Title: Rattus norvegicus mitogen-activated protein kinase kinase kinase (Map3k5) [D3ZZH6]

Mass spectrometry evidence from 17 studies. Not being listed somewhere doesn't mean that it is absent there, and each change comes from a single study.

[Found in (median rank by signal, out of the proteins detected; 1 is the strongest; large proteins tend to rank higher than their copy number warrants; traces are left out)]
NR8383 cells: #990 of 6000 (1 study)
hippocampus: #2500 of 8000 (3 studies, 2100 to 3700)
frontal cortex: #2300 of 6700 (1 study)
cerebellum molecular layer: #2500 of 5100 (1 study)
kidney: #3000 of 7600 (2 studies, 2800 to 3300)
heart: #3000 of 6400 (3 studies, 2300 to 4100)
neurointermediate lobe of pituitary: #3300 of 7400 (2 studies, 2700 to 3800)
kidney tubules: #3200 of 5900 (1 study)
left ventricle: #3400 of 5400 (1 study)
right ventricle: #3400 of 5300 (1 study)
cultured neuronal cells: #4000 of 6300 (1 study)
cardiomyocytes: #3700 of 5500 (1 study)
INS-1E cells: #5300 of 10000 (1 study)

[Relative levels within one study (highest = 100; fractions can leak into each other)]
fractions of INS-1E cells: cytoplasm 100, whole 30, nucleus 8, membranes 4

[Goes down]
NHE6 knockout vs wild type — hippocampus of 8.5-month-old male rats — 1.3x (n=7)

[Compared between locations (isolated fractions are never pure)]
cytoplasm vs total lysate — Rattus norvegicus INS-1E cells — 2.4x higher (n=3)
membrane fraction vs total lysate — Rattus norvegicus INS-1E cells — 8.8x lower (n=3)
left atrium vs left ventricle — heart tissue of rats — 4.2x lower (n=3)
right atrium vs right ventricle — heart tissue of rats — 3.7x lower (n=3)